Protein composition of the newborn wild-type mouse lens [1-371 of 2970]

Whole lenses were dissected from newborn wild-type C57BL/6 mice, pooled, and analysed by isobaric-tag proteomics. The lens is an avascular tissue made mostly of elongated fibre cells packed with crystallins, the soluble proteins that give it transparency and refractive power. At birth the lens is still growing rapidly, and its crystallin content keeps rising over the following weeks.

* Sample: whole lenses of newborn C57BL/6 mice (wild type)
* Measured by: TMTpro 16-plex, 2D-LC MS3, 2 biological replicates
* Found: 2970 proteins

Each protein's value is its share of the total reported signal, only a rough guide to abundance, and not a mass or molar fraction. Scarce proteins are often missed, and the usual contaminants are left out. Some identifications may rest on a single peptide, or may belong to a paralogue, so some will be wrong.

1. Cryaa Alpha-crystallin A chain [22%]
2. Crybb1 Beta-crystallin B1 [9%]
3. Crybb3 Beta-crystallin B3 [7.4%]
4. Cryga Gamma-crystallin A [7.1%]
5. Cryba1 Beta-crystallin A1 [4.2%]
6. Crygb Gamma-crystallin B [3.2%]
7. Cryge Gamma-crystallin E [2.7%]
8. Crygc Gamma-crystallin C [1.8%]
9. Cryab Alpha-crystallin B chain [1.3%]
10. Cryba4 Beta-crystallin A4 [1.1%]
11. Eef1a1 Elongation factor 1-alpha 1 [0.92%]
12. Cryba2 Beta-crystallin A2 [0.8%]
13. Crygd Gamma-crystallin D [0.74%]
14. Gapdh Glyceraldehyde-3-phosphate dehydrogenase [0.55%]
15. Bfsp1 Filensin [0.53%]
16. Crygn Gamma-crystallin N [0.51%]
17. Eno1 Alpha-enolase [0.47%]
18. Sptan1 Spectrin alpha chain, non-erythrocytic 1 [0.46%]
19. Vim Vimentin [0.46%]
20. Ipo5 Importin-5 [0.43%]
21. Tuba1a Tubulin alpha-1A chain [0.43%]
22. Pkm Pyruvate kinase PKM [0.42%]
23. Bfsp2 Phakinin [0.36%]
24. Hspa8 Heat shock cognate 71 kDa protein [0.33%]
25. Plec Plectin [0.32%]
26. Crygs Gamma-crystallin S [0.3%]
27. Sptbn1 Spectrin beta chain, non-erythrocytic 1 [0.3%]
28. Eef2 Elongation factor 2 [0.3%]
29. Actb Actin, cytoplasmic 1 [0.26%]
30. H4c1 Histone H4 [0.25%]
31. Ppia Peptidyl-prolyl cis-trans isomerase A [0.24%]
32. Aldh1a1 Aldehyde dehydrogenase 1A1 [0.21%]
33. Dync1h1 Cytoplasmic dynein 1 heavy chain 1 [0.21%]
34. Pgk1 Phosphoglycerate kinase 1 [0.2%]
35. Capn3 Calpain-3 [0.2%]
36. Hsp90ab1 Heat shock protein HSP 90-beta [0.2%]
37. Gsn Gelsolin [0.18%]
38. Cltc Clathrin heavy chain 1 [0.18%]
39. Ldha L-lactate dehydrogenase A chain [0.16%]
40. Vcp Transitional endoplasmic reticulum ATPase [0.16%]
41. Tcp1 T-complex protein 1 subunit alpha [0.15%]
42. Pfn1 Profilin-1 [0.15%]
43. Tkt Transketolase [0.15%]
44. Rps2 Small ribosomal subunit protein uS5 [0.14%]
45. Hspa5 Endoplasmic reticulum chaperone BiP [0.14%]
46. Hnrnpu Heterogeneous nuclear ribonucleoprotein U [0.13%]
47. Fabp5 Fatty acid-binding protein 5 [0.13%]
48. Gdi2 Rab GDP dissociation inhibitor beta [0.13%]
49. Gstp1 Glutathione S-transferase P 1 [0.13%]
50. Cct8 T-complex protein 1 subunit theta [0.13%]
51. Fasn Fatty acid synthase [0.13%]
52. Hsp90aa1 Heat shock protein HSP 90-alpha [0.13%]
53. Rpl10a Large ribosomal subunit protein uL1 [0.13%]
54. Cct6a T-complex protein 1 subunit zeta [0.13%]
55. Tdrd7 Tudor domain-containing protein 7 [0.12%]
56. Pdia3 Protein disulfide-isomerase A3 [0.12%]
57. Crybb2 Beta-crystallin B2 [0.11%]
58. Gja8 Gap junction alpha-8 protein [0.11%]
59. Aldoa Fructose-bisphosphate aldolase A [0.11%]
60. Caprin2 Caprin-2 [0.11%]
61. Eef1g Elongation factor 1-gamma [0.11%]
62. Uba1 Ubiquitin-like modifier-activating enzyme 1 [0.11%]
63. Hsp90b1 Endoplasmin [0.1%]
64. Pdia6 Protein disulfide-isomerase A6 [0.1%]
65. Rpl6 Large ribosomal subunit protein eL6 [0.1%]
66. Rps23 Small ribosomal subunit protein uS12 [0.099%]
67. Nono Non-POU domain-containing octamer-binding protein [0.098%]
68. Gss Glutathione synthetase [0.098%]
69. Rps27a Ubiquitin-ribosomal protein eS31 fusion protein [0.098%]
70. Rps7 Small ribosomal subunit protein eS7 [0.096%]
71. Ncl Nucleolin [0.095%]
72. Ppp2r1a Serine/threonine-protein phosphatase 2A 65 kDa regulatory subunit A alpha isoform [0.095%]
73. Sptb Spectrin beta chain, erythrocytic [0.095%]
74. Nap1l1 Nucleosome assembly protein 1-like 1 [0.095%]
75. Rps3a Small ribosomal subunit protein eS1 [0.094%]
76. Myh9 Myosin-9 [0.093%]
77. Ezr Ezrin [0.092%]
78. Atp5f1a ATP synthase F(1) complex subunit alpha, mitochondrial [0.092%]
79. Ank2 Ankyrin-2 [0.089%]
80. Rack1 Small ribosomal subunit protein RACK1 [0.089%]
81. Prdx1 Peroxiredoxin-1 [0.088%]
82. Cct2 T-complex protein 1 subunit beta [0.088%]
83. Eif3a Eukaryotic translation initiation factor 3 subunit A [0.087%]
84. Rps3 Small ribosomal subunit protein uS3 [0.087%]
85. Eif5a Eukaryotic translation initiation factor 5A-1 [0.086%]
86. Rpl7a Large ribosomal subunit protein eL8 [0.086%]
87. Kpnb1 Importin subunit beta-1 [0.085%]
88. Rpl3 Large ribosomal subunit protein uL3 [0.083%]
89. Tpi1 Triosephosphate isomerase [0.083%]
90. Rplp0 Large ribosomal subunit protein uL10 [0.082%]
91. Npl N-acetylneuraminate lyase [0.081%]
92. H1-5 Histone H1.5 [0.081%]
93. Eif4a1 Eukaryotic initiation factor 4A-I [0.08%]
94. Ywhae 14-3-3 protein epsilon [0.08%]
95. Rpl23a Large ribosomal subunit protein uL23 [0.08%]
96. Rpl17 Large ribosomal subunit protein uL22 [0.079%]
97. Atp5f1b ATP synthase F(1) complex catalytic subunit beta, mitochondrial [0.079%]
98. Cct7 T-complex protein 1 subunit eta [0.078%]
99. Rps10 Small ribosomal subunit protein eS10 [0.077%]
100. Cotl1 Coactosin-like protein [0.076%]
101. Canx Calnexin [0.075%]
102. Calr Calreticulin [0.074%]
103. Mip Lens fiber major intrinsic protein [0.074%]
104. Cct3 T-complex protein 1 subunit gamma [0.074%]
105. Nap1l4 Nucleosome assembly protein 1-like 4 [0.073%]
106. Hspd1 60 kDa heat shock protein, mitochondrial [0.073%]
107. Pygm Glycogen phosphorylase, muscle form [0.072%]
108. Sptbn2 Spectrin beta chain [0.071%]
109. Idh2 Isocitrate dehydrogenase [NADP], mitochondrial [0.071%]
110. Paics Bifunctional phosphoribosylaminoimidazole carboxylase/phosphoribosylaminoimidazole succinocarboxamide synthetase [0.071%]
111. Iars1 Isoleucine--tRNA ligase, cytoplasmic [0.071%]
112. Wdr1 WD repeat-containing protein 1 [0.071%]
113. Rpl4 Large ribosomal subunit protein uL4 [0.07%]
114. Gpi Glucose-6-phosphate isomerase [0.069%]
115. Ckb Creatine kinase B-type [0.068%]
116. Cand1 Cullin-associated NEDD8-dissociated protein 1 [0.068%]
117. Hspa4 Heat shock 70 kDa protein 4 [0.067%]
118. Flna Filamin-A [0.067%]
119. Pabpc1 Polyadenylate-binding protein 1 [0.067%]
120. Stip1 Stress-induced-phosphoprotein 1 [0.067%]
121. P4hb Protein disulfide-isomerase [0.066%]
122. Eprs1 Bifunctional glutamate/proline--tRNA ligase [0.066%]
123. Pdia4 Protein disulfide-isomerase A4 [0.064%]
124. Acta2 Actin, aortic smooth muscle [0.064%]
125. Psmd2 26S proteasome non-ATPase regulatory subunit 2 [0.064%]
126. Park7 Parkinson disease protein 7 homolog [0.064%]
127. Pgam1 Phosphoglycerate mutase 1 [0.064%]
128. Serpinh1 Serpin H1 [0.063%]
129. Rps4x Small ribosomal subunit protein eS4 [0.062%]
130. Rpl23 Large ribosomal subunit protein uL14 [0.062%]
131. Rpl18a Large ribosomal subunit protein eL20 [0.062%]
132. Rps17 Small ribosomal subunit protein eS17 [0.062%]
133. Lmnb1 Lamin-B1 [0.061%]
134. Eif3b Eukaryotic translation initiation factor 3 subunit B [0.06%]
135. Dbnl Drebrin-like protein [0.06%]
136. Tpt1 Translationally-controlled tumor protein [0.06%]
137. Rpl13a Large ribosomal subunit protein uL13 [0.059%]
138. Hnrnpk Heterogeneous nuclear ribonucleoprotein K [0.059%]
139. Cct5 T-complex protein 1 subunit epsilon [0.058%]
140. Hspa9 Stress-70 protein, mitochondrial [0.058%]
141. Nedd4 E3 ubiquitin-protein ligase NEDD4 [0.057%]
142. Ywhah 14-3-3 protein eta [0.057%]
143. Hnrnpa2b1 Heterogeneous nuclear ribonucleoproteins A2/B1 [0.056%]
144. Tubb5 Tubulin beta-5 chain [0.055%]
145. Prdx2 Peroxiredoxin-2 [0.055%]
146. Rpl7 Large ribosomal subunit protein uL30 [0.055%]
147. Idh1 Isocitrate dehydrogenase [NADP] cytoplasmic [0.055%]
148. Ywhaz 14-3-3 protein zeta/delta [0.054%]
149. Mdh2 Malate dehydrogenase, mitochondrial [0.054%]
150. Rpl31 Large ribosomal subunit protein eL31 [0.053%]
151. Rpl30 Large ribosomal subunit protein eL30 [0.053%]
152. Serbp1 SERPINE1 mRNA-binding protein 1 [0.052%]
153. Epb41l2 Band 4.1-like protein 2 [0.051%]
154. Cars1 Cysteine--tRNA ligase, cytoplasmic [0.051%]
155. Uchl1 Ubiquitin carboxyl-terminal hydrolase isozyme L1 [0.05%]
156. Rps19 Small ribosomal subunit protein eS19 [0.05%]
157. Tjp1 Tight junction protein 1 [0.049%]
158. Rpl5 Large ribosomal subunit protein uL18 [0.049%]
159. Pgm1 Phosphoglucomutase-1 [0.049%]
160. Ctnna1 Catenin alpha-1 [0.049%]
161. Rpl19 Large ribosomal subunit protein eL19 [0.049%]
162. Cfl1 Cofilin-1 [0.049%]
163. Rpl27 Large ribosomal subunit protein eL27 [0.049%]
164. Ctnnb1 Catenin beta-1 [0.048%]
165. Rpl24 Large ribosomal subunit protein eL24 [0.048%]
166. Hspe1 10 kDa heat shock protein, mitochondrial [0.048%]
167. Hnrnpm Heterogeneous nuclear ribonucleoprotein M [0.048%]
168. Rpl36a Large ribosomal subunit protein eL42 [0.048%]
169. Ppib Peptidyl-prolyl cis-trans isomerase B [0.047%]
170. Psmc3 26S proteasome regulatory subunit 6A [0.047%]
171. Ran GTP-binding nuclear protein Ran [0.047%]
172. St13 Hsc70-interacting protein [0.047%]
173. Lars1 Leucine--tRNA ligase, cytoplasmic [0.046%]
174. Rpl8 Large ribosomal subunit protein uL2 [0.046%]
175. Cct4 T-complex protein 1 subunit delta [0.045%]
176. Rps6 Small ribosomal subunit protein eS6 [0.045%]
177. Atp2a2 Sarcoplasmic/endoplasmic reticulum calcium ATPase 2 [0.045%]
178. Aprt Adenine phosphoribosyltransferase [0.044%]
179. Dstn Destrin [0.044%]
180. Fkbp4 Peptidyl-prolyl cis-trans isomerase FKBP4 [0.044%]
181. Cbx3 Chromobox protein homolog 3 [0.044%]
182. Rpl13 Large ribosomal subunit protein eL13 [0.044%]
183. Npepps Puromycin-sensitive aminopeptidase [0.044%]
184. Anxa6 Annexin A6 [0.044%]
185. Rps12 Small ribosomal subunit protein eS12 [0.043%]
186. Myo1b Unconventional myosin-Ib [0.043%]
187. Eef1b Elongation factor 1-beta [0.043%]
188. Pebp1 Phosphatidylethanolamine-binding protein 1 [0.043%]
189. Usp9x Ubiquitin carboxyl-terminal hydrolase 9X [0.043%]
190. Nme2 Nucleoside diphosphate kinase B [0.043%]
191. Aldh7a1 Alpha-aminoadipic semialdehyde dehydrogenase [0.042%]
192. Rpl14 Large ribosomal subunit protein eL14 [0.042%]
193. Rdx Radixin [0.042%]
194. Hmgb1 High mobility group protein B1 [0.042%]
195. Taldo1 Transaldolase [0.041%]
196. Actn4 Alpha-actinin-4 [0.041%]
197. Sars1 Serine--tRNA ligase, cytoplasmic [0.041%]
198. Ppa1 Inorganic pyrophosphatase [0.041%]
199. Eif5b Eukaryotic translation initiation factor 5B [0.041%]
200. Ywhag 14-3-3 protein gamma [0.041%]
201. Psmd1 26S proteasome non-ATPase regulatory subunit 1 [0.04%]
202. Vwa5a von Willebrand factor A domain-containing protein 5A [0.04%]
203. Cap1 Adenylyl cyclase-associated protein 1 [0.04%]
204. Psma2 Proteasome subunit alpha type-2 [0.04%]
205. Rps13 Small ribosomal subunit protein uS15 [0.04%]
206. Eef1d Elongation factor 1-delta [0.039%]
207. Eif5 Eukaryotic translation initiation factor 5 [0.039%]
208. Rps14 Small ribosomal subunit protein uS11 [0.039%]
209. Ctnna2 Catenin alpha-2 [0.039%]
210. Xpo1 Exportin-1 [0.039%]
211. Ptges3 Prostaglandin E synthase 3 [0.039%]
212. Rpsa Small ribosomal subunit protein uS2 [0.039%]
213. Carhsp1 Calcium-regulated heat stable protein 1 [0.039%]
214. Ddb1 DNA damage-binding protein 1 [0.039%]
215. Hnrnpd Heterogeneous nuclear ribonucleoprotein D0 [0.039%]
216. Psmc4 26S proteasome regulatory subunit 6B [0.039%]
217. Rpl28 Large ribosomal subunit protein eL28 [0.039%]
218. Pgd 6-phosphogluconate dehydrogenase, decarboxylating [0.038%]
219. Anxa1 Annexin A1 [0.038%]
220. Ckap5 Cytoskeleton-associated protein 5 [0.038%]
221. Rps11 Small ribosomal subunit protein uS17 [0.038%]
222. Eif2s3x Eukaryotic translation initiation factor 2 subunit 3, X-linked [0.038%]
223. Yars1 Tyrosine--tRNA ligase, cytoplasmic [0.038%]
224. Dars1 Aspartate--tRNA ligase, cytoplasmic [0.038%]
225. Lim2 Lens fiber membrane intrinsic protein [0.037%]
226. Pgam2 Phosphoglycerate mutase 2 [0.037%]
227. Pdcd6ip Programmed cell death 6-interacting protein [0.037%]
228. Gstm5 Glutathione S-transferase Mu 5 [0.037%]
229. Copa Coatomer subunit alpha [0.037%]
230. Macf1 Microtubule-actin cross-linking factor 1, isoforms 1/2/3/4 [0.037%]
231. Hnrnpl Heterogeneous nuclear ribonucleoprotein L [0.037%]
232. Flnb Filamin-B [0.037%]
233. Otub1 Ubiquitin thioesterase OTUB1 [0.037%]
234. Rpl35a Large ribosomal subunit protein eL33 [0.037%]
235. Rps16 Small ribosomal subunit protein uS9 [0.037%]
236. Eif3j1 Eukaryotic translation initiation factor 3 subunit J-A [0.037%]
237. Fn3krp Ketosamine-3-kinase [0.037%]
238. Rps9 Small ribosomal subunit protein uS4 [0.036%]
239. Trim28 Transcription intermediary factor 1-beta [0.036%]
240. Actn1 Alpha-actinin-1 [0.036%]
241. Ass1 Argininosuccinate synthase [0.036%]
242. Eif3c Eukaryotic translation initiation factor 3 subunit C [0.036%]
243. Rplp2 Large ribosomal subunit protein P2 [0.036%]
244. Psma6 Proteasome subunit alpha type-6 [0.036%]
245. Phgdh D-3-phosphoglycerate dehydrogenase [0.035%]
246. Bpnt1 3'(2'),5'-bisphosphate nucleotidase 1 [0.035%]
247. Rps8 Small ribosomal subunit protein eS8 [0.035%]
248. Dpysl2 Dihydropyrimidinase-related protein 2 [0.035%]
249. Mdh1 Malate dehydrogenase, cytoplasmic [0.035%]
250. Eif3e Eukaryotic translation initiation factor 3 subunit E [0.035%]
251. Snd1 Staphylococcal nuclease domain-containing protein 1 [0.035%]
252. Map4 Microtubule-associated protein 4 [0.035%]
253. Rpl11 Large ribosomal subunit protein uL5 [0.035%]
254. Rps18 Small ribosomal subunit protein uS13 [0.035%]
255. Got2 Aspartate aminotransferase, mitochondrial [0.035%]
256. Ube2n Ubiquitin-conjugating enzyme E2 N [0.034%]
257. H2bc14 Histone H2B type 1-M [0.034%]
258. Ube2o (E3-independent) E2 ubiquitin-conjugating enzyme UBE2O [0.034%]
259. Naa15 N-alpha-acetyltransferase 15, NatA auxiliary subunit [0.034%]
260. Adh5 Alcohol dehydrogenase class-3 [0.033%]
261. Ahnak AHNAK nucleoprotein (desmoyokin) [0.033%]
262. Eif2s1 Eukaryotic translation initiation factor 2 subunit 1 [0.033%]
263. Ndrg1 Protein NDRG1 [0.033%]
264. Tln1 Talin-1 [0.033%]
265. Pfkl ATP-dependent 6-phosphofructokinase, liver type [0.033%]
266. P4ha1 Prolyl 4-hydroxylase subunit alpha-1 [0.033%]
267. Eif1ax Eukaryotic translation initiation factor 1A, X-chromosomal [0.033%]
268. Atxn10 Ataxin-10 [0.033%]
269. Eno3 Beta-enolase [0.032%]
270. Psmd13 26S proteasome non-ATPase regulatory subunit 13 [0.032%]
271. Pa2g4 Proliferation-associated protein 2G4 [0.032%]
272. Eif4g1 Eukaryotic translation initiation factor 4 gamma 1 [0.032%]
273. Ahcy Adenosylhomocysteinase [0.032%]
274. Vdac1 Non-selective voltage-gated ion channel VDAC1 [0.032%]
275. Rars1 Arginine--tRNA ligase, cytoplasmic [0.032%]
276. Rps5 Small ribosomal subunit protein uS7 [0.032%]
277. Nckap1 Nck-associated protein 1 [0.032%]
278. Aars1 Alanine--tRNA ligase, cytoplasmic [0.032%]
279. Psma1 Proteasome subunit alpha type-1 [0.032%]
280. Rps15 Small ribosomal subunit protein uS19 [0.032%]
281. Slc25a4 ADP/ATP translocase 1 [0.032%]
282. Cops4 COP9 signalosome complex subunit 4 [0.032%]
283. Rpl29 Large ribosomal subunit protein eL29 [0.031%]
284. Psmd11 26S proteasome non-ATPase regulatory subunit 11 [0.031%]
285. H2ac20 Histone H2A type 2-C [0.031%]
286. Rpl12 Large ribosomal subunit protein uL11 [0.031%]
287. Syncrip Heterogeneous nuclear ribonucleoprotein Q [0.031%]
288. Herc4 Probable E3 ubiquitin-protein ligase HERC4 [0.031%]
289. Etf1 Eukaryotic peptide chain release factor subunit 1 [0.031%]
290. Myh10 Myosin-10 [0.031%]
291. Myo6 Unconventional myosin-VI [0.031%]
292. Rps15a Small ribosomal subunit protein uS8 [0.031%]
293. Kars1 Lysine--tRNA ligase [0.031%]
294. Hnrnpr Heterogeneous nuclear ribonucleoprotein R [0.031%]
295. Vdac2 Non-selective voltage-gated ion channel VDAC2 [0.03%]
296. Naca Nascent polypeptide-associated complex subunit alpha, muscle-specific form [0.03%]
297. Snx1 Sorting nexin-1 [0.03%]
298. Rps20 Small ribosomal subunit protein uS10 [0.03%]
299. Blmh Bleomycin hydrolase [0.03%]
300. Mtap S-methyl-5'-thioadenosine phosphorylase [0.03%]
301. Prep Prolyl endopeptidase [0.03%]
302. Aldh1a7 Aldehyde dehydrogenase, cytosolic 1 [0.03%]
303. H1-4 Histone H1.4 [0.03%]
304. Ncam1 Neural cell adhesion molecule 1 [0.03%]
305. Psmc2 26S proteasome regulatory subunit 7 [0.03%]
306. Qars1 Glutamine--tRNA ligase [0.03%]
307. Psat1 Phosphoserine aminotransferase [0.029%]
308. Ap2a1 AP-2 complex subunit alpha-1 [0.029%]
309. Rpl10 Large ribosomal subunit protein uL16 [0.029%]
310. Eif3l Eukaryotic translation initiation factor 3 subunit L [0.029%]
311. Hmgb2 High mobility group protein B2 [0.029%]
312. Gspt1 Eukaryotic peptide chain release factor GTP-binding subunit ERF3A [0.029%]
313. Gcn1 Stalled ribosome sensor GCN1 [0.029%]
314. Sod1 Superoxide dismutase [Cu-Zn] [0.029%]
315. Pon2 Serum paraoxonase/arylesterase 2 [0.029%]
316. Ganab Neutral alpha-glucosidase AB [0.029%]
317. Tardbp TAR DNA-binding protein 43 [0.028%]
318. Rpl9 Large ribosomal subunit protein uL6 [0.028%]
319. Ddx3x ATP-dependent RNA helicase DDX3X [0.028%]
320. Rpl27a Large ribosomal subunit protein uL15 [0.028%]
321. Psmc1 26S proteasome regulatory subunit 4 [0.028%]
322. Nars1 Asparagine--tRNA ligase, cytoplasmic [0.028%]
323. H3-5 Histone H3.3C [0.028%]
324. Rpl21 Large ribosomal subunit protein eL21 [0.028%]
325. Eif4a2 Eukaryotic initiation factor 4A-II [0.028%]
326. Hnrnpa0 Heterogeneous nuclear ribonucleoprotein A0 [0.027%]
327. Rpn1 Dolichyl-diphosphooligosaccharide--protein glycosyltransferase subunit 1 [0.027%]
328. Dst Dystonin [0.027%]
329. Fkbp3 Peptidyl-prolyl cis-trans isomerase FKBP3 [0.027%]
330. Npm1 Nucleophosmin [0.027%]
331. Ipo7 Importin-7 [0.027%]
332. Acly ATP-citrate synthase [0.027%]
333. Fdps Farnesyl pyrophosphate synthase [0.027%]
334. Dctn1 Dynactin subunit 1 [0.027%]
335. H1-1 Histone H1.1 [0.027%]
336. Dhx9 ATP-dependent RNA helicase A [0.027%]
337. Cap2 Adenylyl cyclase-associated protein 2 [0.027%]
338. Stmn1 Stathmin [0.027%]
339. Kif1a Kinesin-like protein KIF1A [0.027%]
340. Hyou1 Hypoxia up-regulated protein 1 [0.027%]
341. Usp5 Ubiquitin carboxyl-terminal hydrolase 5 [0.027%]
342. Eif3h Eukaryotic translation initiation factor 3 subunit H [0.026%]
343. Cse1l Exportin-2 [0.026%]
344. H2bc21 Histone H2B type 2-E [0.026%]
345. Mars1 Methionine--tRNA ligase, cytoplasmic [0.026%]
346. Ctsd Cathepsin D [0.026%]
347. Prkar1a cAMP-dependent protein kinase type I-alpha regulatory subunit [0.026%]
348. Ide Insulin-degrading enzyme [0.026%]
349. Thop1 Thimet oligopeptidase [0.026%]
350. Sfpq Splicing factor, proline- and glutamine-rich [0.026%]
351. Akr1b1 Aldo-keto reductase family 1 member B1 [0.026%]
352. H1-2 Histone H1.2 [0.026%]
353. Cand2 Cullin-associated NEDD8-dissociated protein 2 [0.026%]
354. Prmt1 Protein arginine N-methyltransferase 1 [0.026%]
355. Gstm1 Glutathione S-transferase Mu 1 [0.026%]
356. Slc25a5 ADP/ATP translocase 2 [0.026%]
357. Nid1 Nidogen-1 [0.026%]
358. Esd S-formylglutathione hydrolase [0.025%]
359. Glod4 Glyoxalase domain-containing protein 4 [0.025%]
360. Glo1 Lactoylglutathione lyase [0.025%]
361. Metap1 Methionine aminopeptidase 1 [0.025%]
362. Cacybp Calcyclin-binding protein [0.025%]
363. Ddx1 ATP-dependent RNA helicase DDX1 [0.025%]
364. Gart Trifunctional purine biosynthetic protein adenosine-3 [0.025%]
365. Set Protein SET [0.025%]
366. Pygl Glycogen phosphorylase, liver form [0.025%]
367. Slc3a2 Amino acid transporter heavy chain SLC3A2 [0.025%]
368. Synm Synemin [0.025%]
369. Atic Bifunctional purine biosynthesis protein ATIC [0.025%]
370. Copb1 Coatomer subunit beta [0.025%]
371. Aldoc Fructose-bisphosphate aldolase C [0.025%]

Crystallins fill the top of the list, led by alpha-A crystallin at about 22%, followed by beta-B1, beta-B3 and gamma-A crystallins at roughly 7-9% each. Below them sit the lens-specific beaded-filament proteins filensin and phakinin, vimentin, cytoskeletal spectrins and glycolytic enzymes such as GAPDH, enolase and pyruvate kinase. This fits a lens that relies on glycolysis for energy.